== Glycine max GLYMA_08G150400, Beta-glucosidase ==

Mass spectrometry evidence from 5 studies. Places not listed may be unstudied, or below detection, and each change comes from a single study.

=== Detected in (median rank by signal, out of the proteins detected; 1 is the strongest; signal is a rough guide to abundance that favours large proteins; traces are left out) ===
root: no. 170 of 5500 (1 study)
leaf: no. 110 of 1900 (3 studies, 78 to 220)
radicle: no. 500 of 3100 (1 study)

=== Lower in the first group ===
radicles of germinating soybean seeds | 50 mM CaCl2 vs water | 5.4-fold (n=3)